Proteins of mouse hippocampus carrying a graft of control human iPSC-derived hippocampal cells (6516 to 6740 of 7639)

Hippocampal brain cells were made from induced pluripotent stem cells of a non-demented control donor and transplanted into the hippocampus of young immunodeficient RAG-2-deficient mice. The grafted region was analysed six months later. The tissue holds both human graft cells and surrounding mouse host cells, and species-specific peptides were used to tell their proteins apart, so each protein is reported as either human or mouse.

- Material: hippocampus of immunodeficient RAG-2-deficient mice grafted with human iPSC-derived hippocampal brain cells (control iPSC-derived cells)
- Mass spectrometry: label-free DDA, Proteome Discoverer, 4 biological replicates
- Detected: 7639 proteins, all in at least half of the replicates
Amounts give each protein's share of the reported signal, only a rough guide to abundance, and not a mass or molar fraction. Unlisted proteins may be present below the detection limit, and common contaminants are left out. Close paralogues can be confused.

Symbol,Protein name,Matched species,Amount (ppm),Detected in
UBL3,Ubiquitin-like protein 3,Homo sapiens,1.3,4/4
ZFAND5,AN1-type zinc finger protein 5,Homo sapiens,1.3,4/4
Anpep,Aminopeptidase N,Mus musculus,1.3,4/4
F2,Prothrombin,Mus musculus,1.3,4/4
PRTFDC1,Phosphoribosyltransferase domain-containing protein 1,Homo sapiens,1.3,4/4
Lrrc8b,Volume-regulated anion channel subunit LRRC8B,Mus musculus,1.3,4/4
DECR2,"Peroxisomal 2,4-dienoyl-CoA reductase [(3E)-enoyl-CoA-producing]",Homo sapiens,1.3,4/4
Cacna1a,Voltage-dependent P/Q-type calcium channel subunit alpha-1A,Mus musculus,1.3,4/4
MRTFA,Myocardin-related transcription factor A,Homo sapiens,1.3,4/4
PLPP6,Polyisoprenoid diphosphate/phosphate phosphohydrolase PLPP6,Homo sapiens,1.3,4/4
COL5A1,Collagen alpha-1(V) chain,Homo sapiens,1.3,4/4
FAHD2B,"Oxaloacetate tautomerase FAHD2B, mitochondrial",Homo sapiens,1.3,4/4
Itgav,Integrin alpha-V,Mus musculus,1.3,4/4
NCKIPSD,NCK-interacting protein with SH3 domain,Homo sapiens,1.3,4/4
Ppp6r2,Serine/threonine-protein phosphatase 6 regulatory subunit 2,Mus musculus,1.3,4/4
SH3RF1,E3 ubiquitin-protein ligase SH3RF1,Homo sapiens,1.3,4/4
RABAC1,Prenylated Rab acceptor protein 1,Homo sapiens,1.3,4/4
Dhcr7,7-dehydrocholesterol reductase,Mus musculus,1.3,3/4
Coq3,"Ubiquinone biosynthesis O-methyltransferase, mitochondrial",Mus musculus,1.3,4/4
Ppig,Peptidyl-prolyl cis-trans isomerase G,Mus musculus,1.3,4/4
Nedd4l,E3 ubiquitin-protein ligase NEDD4-like,Mus musculus,1.2,4/4
ZNRF2,E3 ubiquitin-protein ligase ZNRF2,Homo sapiens,1.2,4/4
EXOSC4,Exosome complex component RRP41,Homo sapiens,1.2,4/4
Ppm1l,Protein phosphatase 1L,Mus musculus,1.2,4/4
Kcnc1,Voltage-gated potassium channel KCNC1,Mus musculus,1.2,4/4
PCBD2,Pterin-4-alpha-carbinolamine dehydratase 2,Homo sapiens,1.2,4/4
SS18L1,Calcium-responsive transactivator,Homo sapiens,1.2,4/4
Acaca,Acetyl-CoA carboxylase 1,Mus musculus,1.2,4/4
NHP2,H/ACA ribonucleoprotein complex subunit 2,Homo sapiens,1.2,4/4
Lama4,Laminin subunit alpha-4,Mus musculus,1.2,4/4
Acp6,Lysophosphatidic acid phosphatase type 6,Mus musculus,1.2,4/4
Slc20a2,Sodium-dependent phosphate transporter 2,Mus musculus,1.2,4/4
MICAL1,[F-actin]-monooxygenase MICAL1,Homo sapiens,1.2,4/4
CNTNAP4,Contactin-associated protein-like 4,Homo sapiens,1.2,4/4
Plcg1,"1-phosphatidylinositol 4,5-bisphosphate phosphodiesterase gamma-1",Mus musculus,1.2,4/4
Fam169a,Soluble lamin-associated protein of 75 kDa,Mus musculus,1.2,4/4
Prepl,Prolyl endopeptidase-like,Mus musculus,1.2,4/4
PHACTR2,Phosphatase and actin regulator 2,Homo sapiens,1.2,4/4
Acot2,"Acyl-coenzyme A thioesterase 2, mitochondrial",Mus musculus,1.2,4/4
USP19,Ubiquitin carboxyl-terminal hydrolase 19,Homo sapiens,1.2,4/4
Mpp1,55 kDa erythrocyte membrane protein,Mus musculus,1.2,4/4
C9,Complement component C9,Mus musculus,1.2,4/4
Aip,AH receptor-interacting protein,Mus musculus,1.2,4/4
Nudt5,ADP-sugar pyrophosphatase,Mus musculus,1.2,4/4
SERAC1,Protein SERAC1,Homo sapiens,1.2,4/4
Washc1,WASH complex subunit 1,Mus musculus,1.2,4/4
C19orf12,Protein C19orf12,Homo sapiens,1.2,4/4
Nrdc,Nardilysin,Mus musculus,1.2,4/4
ORMDL1,ORM1-like protein 1,Homo sapiens,1.2,4/4
Tom1,Target of Myb1 membrane trafficking protein,Mus musculus,1.2,4/4
Ptpn23,Tyrosine-protein phosphatase non-receptor type 23,Mus musculus,1.2,4/4
Nqo2,Ribosyldihydronicotinamide dehydrogenase [quinone],Mus musculus,1.2,4/4
Iqsec3,IQ motif and SEC7 domain-containing protein 3,Mus musculus,1.2,4/4
Ufc1,Ubiquitin-fold modifier-conjugating enzyme 1,Mus musculus,1.2,4/4
LIG3,DNA ligase 3,Homo sapiens,1.2,4/4
Atp2c1,Calcium-transporting ATPase type 2C member 1,Mus musculus,1.2,4/4
Esyt2,Extended synaptotagmin-2,Mus musculus,1.2,4/4
Mpv17,Mitochondrial inner membrane protein Mpv17,Mus musculus,1.2,4/4
Irf2bp1,Interferon regulatory factor 2-binding protein 1,Mus musculus,1.2,4/4
NECTIN3,Nectin-3,Homo sapiens,1.2,4/4
Synrg,Synergin gamma,Mus musculus,1.2,4/4
PTPRN,Receptor-type tyrosine-protein phosphatase-like N,Homo sapiens,1.2,4/4
Pts,6-pyruvoyl tetrahydrobiopterin synthase,Mus musculus,1.2,4/4
Plcl2,Inactive phospholipase C-like protein 2,Mus musculus,1.2,4/4
COL6A6,Collagen alpha-6(VI) chain,Homo sapiens,1.2,4/4
ADRA2A,Alpha-2A adrenergic receptor,Homo sapiens,1.2,4/4
KIAA1671,Uncharacterized protein KIAA1671,Homo sapiens,1.2,4/4
MTHFR,Methylenetetrahydrofolate reductase (NADPH),Homo sapiens,1.2,4/4
Farp2,"FERM, ARHGEF and pleckstrin domain-containing protein 2",Mus musculus,1.2,4/4
INSR,Insulin receptor,Homo sapiens,1.2,4/4
Phaf1,Phagosome assembly factor 1,Mus musculus,1.2,4/4
Pon2,Serum paraoxonase/arylesterase 2,Mus musculus,1.2,4/4
Armt1,Damage-control phosphatase ARMT1,Mus musculus,1.2,4/4
Phlda3,Pleckstrin homology-like domain family A member 3,Mus musculus,1.2,4/4
RAVER1,Ribonucleoprotein PTB-binding 1,Homo sapiens,1.2,4/4
ZNF330,Zinc finger protein 330,Homo sapiens,1.2,4/4
Cntn3,Contactin-3,Mus musculus,1.2,4/4
Arl15,ADP-ribosylation factor-like protein 15,Mus musculus,1.2,4/4
Cmbl,Carboxymethylenebutenolidase homolog,Mus musculus,1.2,4/4
Mgst1,Microsomal glutathione S-transferase 1,Mus musculus,1.2,4/4
Sqstm1,Sequestosome-1,Mus musculus,1.2,4/4
GSTT2B,Glutathione S-transferase theta-2B,Homo sapiens,1.2,4/4
Nsdhl,"Sterol-4-alpha-carboxylate 3-dehydrogenase, decarboxylating",Mus musculus,1.2,4/4
Tnfaip8l3,Tumor necrosis factor alpha-induced protein 8-like protein 3,Mus musculus,1.2,4/4
Syt12,Synaptotagmin-12,Mus musculus,1.2,4/4
Metap2,Methionine aminopeptidase 2,Mus musculus,1.2,4/4
TRIM32,E3 ubiquitin-protein ligase TRIM32,Homo sapiens,1.2,4/4
Gipc1,PDZ domain-containing protein GIPC1,Mus musculus,1.2,3/4
H1-1,Histone H1.1,Mus musculus,1.2,4/4
SH2D3C,SH2 domain-containing protein 3C,Homo sapiens,1.2,4/4
Cad,Multifunctional protein CAD,Mus musculus,1.2,4/4
Agpat1,1-acyl-sn-glycerol-3-phosphate acyltransferase alpha,Mus musculus,1.2,4/4
ENPP4,Bis(5'-adenosyl)-triphosphatase ENPP4,Homo sapiens,1.2,4/4
Itgb8,Integrin beta-8,Mus musculus,1.2,4/4
Cpt2,"Carnitine O-palmitoyltransferase 2, mitochondrial",Mus musculus,1.2,4/4
Pitpnm1,Membrane-associated phosphatidylinositol transfer protein 1,Mus musculus,1.2,3/4
Gba2,Non-lysosomal glucosylceramidase,Mus musculus,1.2,4/4
SPATA2L,Spermatogenesis-associated protein 2-like protein,Homo sapiens,1.2,4/4
Crtc1,CREB-regulated transcription coactivator 1,Mus musculus,1.2,4/4
MARS2,"Methionine--tRNA ligase, mitochondrial",Homo sapiens,1.2,4/4
Tpd52l2,Tumor protein D54,Mus musculus,1.2,4/4
Ube2o,(E3-independent) E2 ubiquitin-conjugating enzyme UBE2O,Mus musculus,1.2,4/4
TRAF2,TNF receptor-associated factor 2,Homo sapiens,1.2,4/4
Ccdc22,Coiled-coil domain-containing protein 22,Mus musculus,1.2,3/4
SYNJ2BP,Synaptojanin-2-binding protein,Homo sapiens,1.2,4/4
Taco1,Translational activator of cytochrome c oxidase 1,Mus musculus,1.2,4/4
Pmm1,Phosphomannomutase 1,Mus musculus,1.2,4/4
Plxnd1,Plexin-D1,Mus musculus,1.2,4/4
Mark1,Serine/threonine-protein kinase MARK1,Mus musculus,1.2,4/4
F8a1,40-kDa huntingtin-associated protein,Mus musculus,1.2,4/4
Eif3g,Eukaryotic translation initiation factor 3 subunit G,Mus musculus,1.2,4/4
ADGRL2,Adhesion G protein-coupled receptor L2,Homo sapiens,1.2,4/4
Sars2,"Serine--tRNA ligase, mitochondrial",Mus musculus,1.2,4/4
PRKCD,Protein kinase C delta type,Homo sapiens,1.2,4/4
H2-Q10,"H-2 class I histocompatibility antigen, Q10 alpha chain",Mus musculus,1.2,4/4
Ctif,CBP80/20-dependent translation initiation factor,Mus musculus,1.2,3/4
Hip1,Huntingtin-interacting protein 1,Mus musculus,1.2,4/4
UCKL1,Uridine-cytidine kinase-like 1,Homo sapiens,1.2,4/4
PLXDC2,Plexin domain-containing protein 2,Homo sapiens,1.2,4/4
OVCA2,Esterase OVCA2,Homo sapiens,1.2,4/4
Ufsp2,Ufm1-specific protease 2,Mus musculus,1.2,4/4
XAB2,Pre-mRNA-splicing factor SYF1,Homo sapiens,1.2,4/4
Kctd21,BTB/POZ domain-containing protein KCTD21,Mus musculus,1.2,4/4
Rab2b,Ras-related protein Rab-2B,Mus musculus,1.2,4/4
Faim2,Protein lifeguard 2,Mus musculus,1.2,3/4
DOCK4,Dedicator of cytokinesis protein 4,Homo sapiens,1.2,4/4
Hkdc1,Hexokinase HKDC1,Mus musculus,1.1,4/4
Stx1a,Syntaxin-1A,Mus musculus,1.1,4/4
HAPLN3,Hyaluronan and proteoglycan link protein 3,Homo sapiens,1.1,4/4
Sympk,Symplekin,Mus musculus,1.1,4/4
TARS3,"Threonine--tRNA ligase 2, cytoplasmic",Homo sapiens,1.1,4/4
Cdk14,Cyclin-dependent kinase 14,Mus musculus,1.1,4/4
Caskin2,Caskin-2,Mus musculus,1.1,4/4
Rgs7,Regulator of G-protein signaling 7,Mus musculus,1.1,4/4
MDGA2,MAM domain-containing glycosylphosphatidylinositol anchor protein 2,Homo sapiens,1.1,4/4
ALG11,"GDP-Man:Man(3)GlcNAc(2)-PP-Dol alpha-1,2-mannosyltransferase",Homo sapiens,1.1,4/4
MICALL1,MICAL-like protein 1,Homo sapiens,1.1,4/4
GOLGA4,Golgin subfamily A member 4,Homo sapiens,1.1,4/4
Ngef,Ephexin-1,Mus musculus,1.1,4/4
Sgpl1,Sphingosine-1-phosphate lyase 1,Mus musculus,1.1,4/4
CDK17,Cyclin-dependent kinase 17,Homo sapiens,1.1,4/4
Calcoco1,Calcium-binding and coiled-coil domain-containing protein 1,Mus musculus,1.1,4/4
Eml1,Echinoderm microtubule-associated protein-like 1,Mus musculus,1.1,4/4
Ythdf1,YTH domain-containing family protein 1,Mus musculus,1.1,4/4
Psmd4,26S proteasome non-ATPase regulatory subunit 4,Mus musculus,1.1,3/4
Ttc9,Tetratricopeptide repeat protein 9A,Mus musculus,1.1,4/4
Zbtb20,Zinc finger and BTB domain-containing protein 20,Mus musculus,1.1,4/4
TNS3,Tensin-3,Homo sapiens,1.1,4/4
Cisd2,CDGSH iron-sulfur domain-containing protein 2,Mus musculus,1.1,2/4
NGLY1,Peptide-N(4)-(N-acetyl-beta-glucosaminyl)asparagine amidase,Homo sapiens,1.1,4/4
SLC39A14,Metal cation symporter ZIP14,Homo sapiens,1.1,4/4
Gpc4,Glypican-4,Mus musculus,1.1,4/4
Htt,Huntingtin,Mus musculus,1.1,4/4
Trnt1,"CCA tRNA nucleotidyltransferase 1, mitochondrial",Mus musculus,1.1,4/4
Gnpda1,Glucosamine-6-phosphate deaminase 1,Mus musculus,1.1,3/4
PHF2,Lysine-specific demethylase PHF2,Homo sapiens,1.1,4/4
Acp1,Low molecular weight phosphotyrosine protein phosphatase,Mus musculus,1.1,4/4
GDPD2,Glycerophosphoinositol inositolphosphodiesterase GDPD2,Homo sapiens,1.1,4/4
Nmral1,NmrA-like family domain-containing protein 1,Mus musculus,1.1,4/4
Acsl3,Fatty acid CoA ligase Acsl3,Mus musculus,1.1,4/4
Clasp1,CLIP-associating protein 1,Mus musculus,1.1,4/4
AJM1,Apical junction component 1 homolog,Homo sapiens,1.1,4/4
MFSD10,Major facilitator superfamily domain-containing protein 10,Homo sapiens,1.1,4/4
Mapk14,Mitogen-activated protein kinase 14,Mus musculus,1.1,4/4
Cryzl1,Quinone oxidoreductase-like protein 1,Mus musculus,1.1,4/4
COMMD10,COMM domain-containing protein 10,Homo sapiens,1.1,4/4
Abcd3,ATP-binding cassette sub-family D member 3,Mus musculus,1.1,4/4
PTGR3,Prostaglandin reductase 3,Homo sapiens,1.1,4/4
PHIP,PH-interacting protein,Homo sapiens,1.1,4/4
Mtmr2,"Phosphatidylinositol-3,5-bisphosphate 3-phosphatase MTMR2",Mus musculus,1.1,4/4
GOLGA5,Golgin subfamily A member 5,Homo sapiens,1.1,4/4
NUP58,Nucleoporin p58/p45,Homo sapiens,1.1,4/4
AQP1,Aquaporin-1,Homo sapiens,1.1,3/4
TMPPE,Transmembrane protein with metallophosphoesterase domain,Homo sapiens,1.1,4/4
SZRD1,SUZ RNA-binding domain-containing,Homo sapiens,1.1,4/4
SLC4A7,Sodium bicarbonate cotransporter 3,Homo sapiens,1.1,4/4
Mtmr9,Myotubularin-related protein 9,Mus musculus,1.1,4/4
FOCAD,Focadhesin,Homo sapiens,1.1,4/4
JAK1,Tyrosine-protein kinase JAK1,Homo sapiens,1.1,4/4
IKBKG,NF-kappa-B essential modulator,Homo sapiens,1.1,4/4
NUP133,Nuclear pore complex protein Nup133,Homo sapiens,1.1,4/4
Acad8,"Isobutyryl-CoA dehydrogenase, mitochondrial",Mus musculus,1.1,3/4
Bcl11a,BCL11 transcription factor A,Mus musculus,1.1,4/4
Efr3b,Protein EFR3 homolog B,Mus musculus,1.1,4/4
Fam241b,Protein FAM241B,Mus musculus,1.1,4/4
FNBP1,Formin-binding protein 1,Homo sapiens,1.1,4/4
Ankrd46,Ankyrin repeat domain-containing protein 46,Mus musculus,1.1,4/4
ATP7A,Copper-transporting ATPase 1,Homo sapiens,1.1,4/4
Tsfm,"Elongation factor Ts, mitochondrial",Mus musculus,1.1,4/4
Pitrm1,"Presequence protease, mitochondrial",Mus musculus,1.1,4/4
Hook1,Protein Hook homolog 1,Mus musculus,1.1,4/4
Rcan1,Calcipressin-1,Mus musculus,1.1,4/4
Atp1a4,Sodium/potassium-transporting ATPase subunit alpha-4,Mus musculus,1.1,4/4
Apoa4,Apolipoprotein A-IV,Mus musculus,1.1,4/4
MLIP,Muscular LMNA-interacting protein,Homo sapiens,1.1,4/4
INPP5K,Inositol polyphosphate 5-phosphatase K,Homo sapiens,1.1,4/4
Lrrc4b,Leucine-rich repeat-containing protein 4B,Mus musculus,1.1,4/4
Nhlrc2,NHL repeat-containing protein 2,Mus musculus,1.1,4/4
Eif2a,Eukaryotic translation initiation factor 2A,Mus musculus,1.1,4/4
Armc9,LisH domain-containing protein ARMC9,Mus musculus,1.1,4/4
LRFN5,Leucine-rich repeat and fibronectin type-III domain-containing protein 5,Homo sapiens,1.1,4/4
Arl3,ADP-ribosylation factor-like protein 3,Mus musculus,1.1,3/4
Mon2,Protein MON2 homolog,Mus musculus,1.1,4/4
HCN1,Potassium/sodium hyperpolarization-activated cyclic nucleotide-gated channel 1,Homo sapiens,1.1,4/4
Scn8a,Sodium channel protein type 8 subunit alpha,Mus musculus,1.1,4/4
Rmdn3,Regulator of microtubule dynamics protein 3,Mus musculus,1.1,4/4
Robo2,Roundabout homolog 2,Mus musculus,1.1,4/4
Stk24,Serine/threonine-protein kinase 24,Mus musculus,1.1,4/4
ICA1L,Islet cell autoantigen 1-like protein,Homo sapiens,1.1,3/4
TIAM1,Rho guanine nucleotide exchange factor TIAM1,Homo sapiens,1.1,4/4
Fn3k,Fructosamine-3-kinase,Mus musculus,1.1,4/4
CCDC177,Coiled-coil domain-containing protein 177,Homo sapiens,1.1,4/4
SLC25A23,Mitochondrial adenyl nucleotide antiporter SLC25A23,Homo sapiens,1.1,4/4
Trappc11,Trafficking protein particle complex subunit 11,Mus musculus,1.1,4/4
Pafah1b3,Platelet-activating factor acetylhydrolase IB subunit alpha1,Mus musculus,1.1,4/4
COA1,Cytochrome c oxidase assembly factor 1 homolog,Homo sapiens,1.1,4/4
TMEM68,DGAT1/2-independent enzyme synthesizing storage lipids,Homo sapiens,1.1,4/4
Ssbp1,"Single-stranded DNA-binding protein, mitochondrial",Mus musculus,1.1,4/4
PKP2,Plakophilin-2,Homo sapiens,1.1,3/4
NMT2,Glycylpeptide N-tetradecanoyltransferase 2,Homo sapiens,1.1,4/4
RGMB,Repulsive guidance molecule B,Homo sapiens,1.1,4/4
Nrp2,Neuropilin-2,Mus musculus,1.1,4/4
Nlgn2,Neuroligin-2,Mus musculus,1,4/4
Nudcd3,NudC domain-containing protein 3,Mus musculus,1,3/4
TTN,Titin,Homo sapiens,1,4/4